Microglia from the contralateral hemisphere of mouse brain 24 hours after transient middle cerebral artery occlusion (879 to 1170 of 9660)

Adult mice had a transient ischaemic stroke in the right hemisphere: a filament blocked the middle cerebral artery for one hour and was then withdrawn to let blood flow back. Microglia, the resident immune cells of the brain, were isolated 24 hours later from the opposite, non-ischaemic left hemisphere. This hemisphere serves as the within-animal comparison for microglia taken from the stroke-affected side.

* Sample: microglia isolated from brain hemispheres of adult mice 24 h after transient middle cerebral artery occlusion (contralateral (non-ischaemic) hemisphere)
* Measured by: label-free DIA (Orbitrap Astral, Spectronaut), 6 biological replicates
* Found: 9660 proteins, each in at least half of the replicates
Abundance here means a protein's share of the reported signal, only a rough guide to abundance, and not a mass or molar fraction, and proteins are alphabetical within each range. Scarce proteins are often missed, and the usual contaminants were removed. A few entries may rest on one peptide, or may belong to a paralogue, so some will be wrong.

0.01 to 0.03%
Abhd11 (sn-1-specific diacylglycerol lipase ABHD11); Abhd14b (Putative protein-lysine deacylase ABHD14B); Abi3 (ABI gene family member 3); Abracl (Costars family protein ABRACL); Acaa1a (3-ketoacyl-CoA thiolase A, peroxisomal); Acaca (Acetyl-CoA carboxylase 1); Acly (ATP-citrate synthase); Acot13 (Acyl-coenzyme A thioesterase 13); Acsf2 (Medium-chain acyl-CoA ligase ACSF2, mitochondrial); Acsl1 (Long-chain-fatty-acid--CoA ligase 1); Actl6a (Actin-like protein 6A); Actl6b (Actin-like protein 6B); Acyp1 (Acylphosphatase-1); Aifm1 (Apoptosis-inducing factor 1, mitochondrial); Aldh5a1 (Succinate-semialdehyde dehydrogenase, mitochondrial); Alyref (THO complex subunit 4); Ap2a1 (AP-2 complex subunit alpha-1); Ap2m1 (AP-2 complex subunit mu); Ap2s1 (AP-2 complex subunit sigma); Apmap (Adipocyte plasma membrane-associated protein); Apoe (Apolipoprotein E); Arf4 (ADP-ribosylation factor 4); Arf5 (ADP-ribosylation factor 5); Arhgap1 (Rho GTPase-activating protein 1); As3mt (Arsenite methyltransferase); Ass1 (Argininosuccinate synthase); Atp13a1 (Endoplasmic reticulum transmembrane helix translocase).
Atp1b2 (Sodium/potassium-transporting ATPase subunit beta-2); Atp2a3 (Sarcoplasmic/endoplasmic reticulum calcium ATPase 3); Atp2b2 (Plasma membrane calcium-transporting ATPase 2); Bag1 (BAG family molecular chaperone regulator 1); Bcap31 (B-cell receptor-associated protein 31); Bcar1 (Breast cancer anti-estrogen resistance protein 1); Bphl (Serine hydrolase BPHL); C1qbp (Complement component 1 Q subcomponent-binding protein, mitochondrial); C1qc (Complement C1q subcomponent subunit C); Ca4 (Carbonic anhydrase 4); Cab39l (Calcium-binding protein 39-like); Camk1d (Calcium/calmodulin-dependent protein kinase type 1D); Camk2b (Calcium/calmodulin-dependent protein kinase type II subunit beta); Capg (Macrophage-capping protein); Cat (Catalase); Cav1 (Caveolin-1); Cavin2 (Caveolae-associated protein 2); Cct2 (T-complex protein 1 subunit beta); Cct3 (T-complex protein 1 subunit gamma); Cct6a (T-complex protein 1 subunit zeta); Cd177 (CD177 antigen); Cd180 (CD180 antigen); Cd9 (CD9 antigen); Cdkn2aipnl (CDKN2AIP N-terminal-like protein); Cfap410 (Cilia- and flagella-associated protein 410); Clip1 (CAP-Gly domain-containing linker protein 1); Cnbp (CCHC-type zinc finger nucleic acid binding protein).
Cnpy2 (Protein canopy homolog 2); Commd7 (COMM domain-containing protein 7); Cpq (Carboxypeptidase Q); Cpsf6 (Cleavage and polyadenylation specificity factor subunit 6); Cpsf7 (Cleavage and polyadenylation specificity factor subunit 7); Csad (Cysteine sulfinic acid decarboxylase); Csnk2a2 (Casein kinase II subunit alpha'); Ctbp2 (C-terminal-binding protein 2); Ctbs (Di-N-acetylchitobiase); Ctla2a (Protein CTLA-2-alpha); Cwc15 (Spliceosome-associated protein CWC15 homolog); Dab2 (Disabled homolog 2); Dazap1 (DAZ-associated protein 1); Ddb1 (DNA damage-binding protein 1); Ddx3x (ATP-dependent RNA helicase DDX3X); Des (Desmin); Dmxl2 (DmX-like protein 2); Dnajc8 (DnaJ homolog subfamily C member 8); Dock2 (Dedicator of cytokinesis protein 2); Dpy30 (Protein dpy-30 homolog); Dsp (Desmoplakin); Dst (Dystonin); Dus3l (tRNA-dihydrouridine(47) synthase [NAD(P)(+)]-like); Dusp3 (Dual specificity protein phosphatase 3); Dync1h1 (Cytoplasmic dynein 1 heavy chain 1); Dync1i2 (Cytoplasmic dynein 1 intermediate chain 2); Dync2i1 (Cytoplasmic dynein 2 intermediate chain 1).
Ear2 (Eosinophil cationic protein 2); Ech1 (Delta(3,5)-Delta(2,4)-dienoyl-CoA isomerase, mitochondrial); Eftud2 (116 kDa U5 small nuclear ribonucleoprotein component); Ehd3 (EH domain-containing protein 3); Eif2s1 (Eukaryotic translation initiation factor 2 subunit 1); Eif3j1 (Eukaryotic translation initiation factor 3 subunit J-A); Eif3l (Eukaryotic translation initiation factor 3 subunit L); Eif4e (Eukaryotic translation initiation factor 4E); Elmo1 (Engulfment and cell motility protein 1); Elmo2 (Engulfment and cell motility protein 2); Emc2 (ER membrane protein complex subunit 2); Esyt2 (Extended synaptotagmin-2); Evl (Ena/VASP-like protein); Exosc3 (Exosome complex component RRP40); F11r (Junctional adhesion molecule A); Fam98b (Protein FAM98B); Fas (Tumor necrosis factor receptor superfamily member 6); Fkbp4 (Peptidyl-prolyl cis-trans isomerase FKBP4); Fkbp5 (Peptidyl-prolyl cis-trans isomerase FKBP5); Flna (Filamin-A); G6pdx (Glucose-6-phosphate 1-dehydrogenase X); Galm (Galactose mutarotase); Glg1 (Golgi apparatus protein 1); Glrx3 (Glutaredoxin-3); Gm2a (Ganglioside GM2 activator); Gmfg (Glia maturation factor gamma); Gmppa (Mannose-1-phosphate guanylyltransferase regulatory subunit alpha).
Gns (N-acetylglucosamine-6-sulfatase); Gpd1l (Glycerol-3-phosphate dehydrogenase 1-like protein); Gpd2 (Glycerol-3-phosphate dehydrogenase, mitochondrial); Gpx4 (Phospholipid hydroperoxide glutathione peroxidase GPX4); Gstm5 (Glutathione S-transferase Mu 5); Hars2 (Histidine--tRNA ligase, mitochondrial); Hcfc1 (Host cell factor 1); Hk2 (Hexokinase-2); Hk3 (Hexokinase-3); Hmcn1 (Hemicentin-1); Hmox2 (Heme oxygenase 2); Hp1bp3 (Heterochromatin protein 1-binding protein 3); Hras (GTPase HRas); Hsd17b11 (Estradiol 17-beta-dehydrogenase 11); Hyou1 (Hypoxia up-regulated protein 1); Iars2 (Isoleucine--tRNA ligase, mitochondrial); Idh3g (Isocitrate dehydrogenase [NAD] subunit gamma 1, mitochondrial); Ikzf1 (DNA-binding protein Ikaros); Isyna1 (Inositol-3-phosphate synthase 1); Itgb5 (Integrin beta-5); Jpt2 (Jupiter microtubule associated homolog 2); Kcnj13 (Inward rectifier potassium channel 13); Kpna3 (Importin subunit alpha-4); Lamtor4 (Ragulator complex protein LAMTOR4); Lgals3 (Galectin-3); Lman2 (Vesicular integral-membrane protein VIP36); Lsm6 (U6 snRNA-associated Sm-like protein LSm6).
Lyn (Tyrosine-protein kinase Lyn); Lyz2 (Lysozyme C-2); Macrod1 (ADP-ribose glycohydrolase MACROD1); Mapk14 (Mitogen-activated protein kinase 14); Mat2b (Methionine adenosyltransferase 2 subunit beta); Mcfd2 (Multiple coagulation factor deficiency protein 2 homolog); Micos10 (MICOS complex subunit Mic10); Mob1b (MOB kinase activator 1B); Morc3 (MORC family CW-type zinc finger protein 3); Mpc1 (Mitochondrial pyruvate carrier 1); Mrpl12 (Large ribosomal subunit protein bL12m); Mtx1 (Metaxin-1); Myl3 (Myosin light chain 3); Naxe (NAD(P)H-hydrate epimerase); Nckap1l (Nck-associated protein 1-like); Ndufb1 (NADH dehydrogenase [ubiquinone] 1 beta subcomplex subunit 1); Ndufs3 (NADH dehydrogenase [ubiquinone] iron-sulfur protein 3, mitochondrial); Nedd8 (Ubiquitin-like protein NEDD8); Notch2 (Neurogenic locus notch homolog protein 2); Npepps (Puromycin-sensitive aminopeptidase); Nucks1 (Nuclear ubiquitous casein and cyclin-dependent kinase substrate 1); Nudt21 (Cleavage and polyadenylation specificity factor subunit 5); Nudt3 (Diphosphoinositol polyphosphate phosphohydrolase 1); Opa1 (Dynamin-like GTPase OPA1, mitochondrial); Osgep (tRNA N6-adenosine threonylcarbamoyltransferase); Otub1 (Ubiquitin thioesterase OTUB1); Pabpn1 (Polyadenylate-binding protein 2).
Pc (Pyruvate carboxylase, mitochondrial); Pcca (Propionyl-CoA carboxylase alpha chain, mitochondrial); Pccb (Propionyl-CoA carboxylase beta chain, mitochondrial); Pcnp (PEST proteolytic signal-containing nuclear protein); Pde3b (cGMP-inhibited 3',5'-cyclic phosphodiesterase 3B); Pdk2 ([Pyruvate dehydrogenase (acetyl-transferring)] kinase isozyme 2, mitochondrial); Pgm2 (Phosphopentomutase); Phpt1 (14 kDa phosphohistidine phosphatase); Phyhd1 (Phytanoyl-CoA dioxygenase domain-containing protein 1); Pip4k2a (Phosphatidylinositol 5-phosphate 4-kinase type-2 alpha); Pip4k2b (Phosphatidylinositol 5-phosphate 4-kinase type-2 beta); Pip5k1c (Phosphatidylinositol 4-phosphate 5-kinase type-1 gamma); Pitpnb (Phosphatidylinositol transfer protein beta isoform); Pls3 (Plastin-3); Plxnb2 (Plexin-B2); Pold2 (DNA polymerase delta subunit 2); Polr2a (DNA-directed RNA polymerase II subunit RPB1); Ppid (Peptidyl-prolyl cis-trans isomerase D); Ppm1h (Protein phosphatase 1H); Ppp1cc (Serine/threonine-protein phosphatase PP1-gamma catalytic subunit); Ppp1r7 (Protein phosphatase 1 regulatory subunit 7); Ppp3cb (Serine/threonine-protein phosphatase 2B catalytic subunit beta isoform); Ppp4r2 (Serine/threonine-protein phosphatase 4 regulatory subunit 2); Prkra (Interferon-inducible double-stranded RNA-dependent protein kinase activator A); Prmt1 (Protein arginine N-methyltransferase 1); Psmb10 (Proteasome subunit beta type-10); Psmc1 (26S proteasome regulatory subunit 4).
Psmc2 (26S proteasome regulatory subunit 7); Psmc3 (26S proteasome regulatory subunit 6A); Psmd13 (26S proteasome non-ATPase regulatory subunit 13); Psmd3 (26S proteasome non-ATPase regulatory subunit 3); Pspc1 (Paraspeckle component 1); Ptpn1 (Tyrosine-protein phosphatase non-receptor type 1); Ptpn6 (Tyrosine-protein phosphatase non-receptor type 6); Ptprj (Receptor-type tyrosine-protein phosphatase eta); Puf60 (Poly(U)-binding-splicing factor PUF60); Rab1b (Ras-related protein Rab-1B); Rac2 (Ras-related C3 botulinum toxin substrate 2); Rad23a (UV excision repair protein RAD23 homolog A); Rad23b (UV excision repair protein RAD23 homolog B); Ralb (Ras-related protein Ral-B); Rcn2 (Reticulocalbin-2); Relch (RAB11-binding protein RELCH); Rida (2-iminobutanoate/2-iminopropanoate deaminase); Rp2 (Protein XRP2); Rpl13 (Large ribosomal subunit protein eL13); Rpl15 (Large ribosomal subunit protein eL15); Rpl23 (Large ribosomal subunit protein uL14); Rpl26 (Large ribosomal subunit protein uL24); Rpl27 (Large ribosomal subunit protein eL27); Rpl4 (Large ribosomal subunit protein uL4); Rpl6 (Large ribosomal subunit protein eL6); Rpl9 (Large ribosomal subunit protein uL6); Rpn2 (Dolichyl-diphosphooligosaccharide--protein glycosyltransferase subunit 2).
Rpp25l (Ribonuclease P protein subunit p25-like protein); Rps11 (Small ribosomal subunit protein uS17); Rps15a (Small ribosomal subunit protein uS8); Rps2 (Small ribosomal subunit protein uS5); Rps9 (Small ribosomal subunit protein uS4); Rrbp1 (Ribosome-binding protein 1); Rtcb (RNA-splicing ligase RtcB homolog); RTRAF (RNA transcription, translation and transport factor protein); S100a11 (Protein S100-A11); Scarb2 (Lysosome membrane protein 2); Sdhd (Succinate dehydrogenase [ubiquinone] cytochrome b small subunit, mitochondrial); Sec13 (Protein SEC13 homolog); Sec61a1 (Protein transport protein Sec61 subunit alpha isoform 1); Sephs1 (Selenide, water dikinase 1); Serbp1 (SERPINE1 mRNA-binding protein 1); Sf3a2 (Splicing factor 3A subunit 2); Sh3glb1 (Endophilin-B1); Sirt2 (NAD-dependent protein deacetylase sirtuin-2); Skp1 (S-phase kinase-associated protein 1); Slc25a11 (Mitochondrial 2-oxoglutarate/malate carrier protein); Slc25a13 (Electrogenic aspartate/glutamate antiporter SLC25A13, mitochondrial); Slmap (Sarcolemmal membrane-associated protein); Smc1a (Structural maintenance of chromosomes protein 1A); Snrnp40 (U5 small nuclear ribonucleoprotein 40 kDa protein); Snrpa1 (U2 small nuclear ribonucleoprotein A'); Snw1 (SNW domain-containing protein 1); Snx12 (Sorting nexin-12).
Snx18 (Sorting nexin-18); Snx24 (Sorting nexin-24); Son (Protein SON); Spcs2 (Signal peptidase complex subunit 2); Spcs3 (Signal peptidase complex subunit 3); Spr (Sepiapterin reductase); Sqor (Sulfide:quinone oxidoreductase, mitochondrial); Srrm2 (Serine/arginine repetitive matrix protein 2); Srsf5 (Serine/arginine-rich splicing factor 5); Srsf6 (Serine/arginine-rich splicing factor 6); Stambp (STAM-binding protein); Sting1 (Stimulator of interferon genes protein); Strn3 (Striatin-3); Stt3a (Dolichyl-diphosphooligosaccharide--protein glycosyltransferase subunit STT3A); Stxbp1 (Syntaxin-binding protein 1); Sumo3 (Small ubiquitin-related modifier 3); Syngr1 (Synaptogyrin-1); Tagln2 (Transgelin-2); Tcea1 (Transcription elongation factor A protein 1); Tceanc (Transcription elongation factor A N-terminal and central domain-containing protein); Tf (Serotransferrin); Thrap3 (Thyroid hormone receptor-associated protein 3); Thumpd1 (THUMP domain-containing protein 1); Thumpd3 (tRNA (guanine(6)-N(2))-methyltransferase THUMP3); Timm50 (Mitochondrial import inner membrane translocase subunit TIM50); Tlr9 (Toll-like receptor 9); Tmem30a (Cell cycle control protein 50A).
Tnfaip8l2 (Tumor necrosis factor alpha-induced protein 8-like protein 2); Tnpo1 (Transportin-1); Tor1aip1 (Torsin-1A-interacting protein 1); Tor2a (Torsin-2A); Tpd52l2 (Tumor protein D54); Tpm2 (Tropomyosin beta chain); Tsn (Translin); Tsnax (Translin-associated protein X); Txndc17 (Thioredoxin domain-containing protein 17); Txnl1 (Thioredoxin-like protein 1); Ubfd1 (Ubiquitin domain-containing protein UBFD1); Ubtf (Nucleolar transcription factor 1); Ubxn1 (UBX domain-containing protein 1); Uggt1 (UDP-glucose:glycoprotein glucosyltransferase 1); Ugp2 (UTP--glucose-1-phosphate uridylyltransferase); Usp48 (Ubiquitin carboxyl-terminal hydrolase 48); Usp5 (Ubiquitin carboxyl-terminal hydrolase 5); Vamp8 (Vesicle-associated membrane protein 8); Washc1 (WASH complex subunit 1); Wdfy4 (WD repeat- and FYVE domain-containing protein 4); Xrn1 (5'-3' exoribonuclease 1); Ybx1 (Y-box-binding protein 1).